PPP2R5D (Serine/threonine protein phosphatase 2A regulatory subunit), Gallus gallus

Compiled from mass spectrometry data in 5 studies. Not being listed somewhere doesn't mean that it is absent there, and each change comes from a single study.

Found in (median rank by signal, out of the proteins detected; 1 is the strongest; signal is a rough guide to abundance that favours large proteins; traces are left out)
- chondrogenic micromass culture — rank 1200 of 5900 (1 study)
- midbrain — rank 1400 of 5800 (1 study)
- DT40 cells — rank 1500 of 4100 (1 study)
- brain — rank 2100 of 6300 (1 study)
- bursa of Fabricius (Gallus gallus with Reticuloendotheliosis virus) — rank 2400 of 5600 (1 study)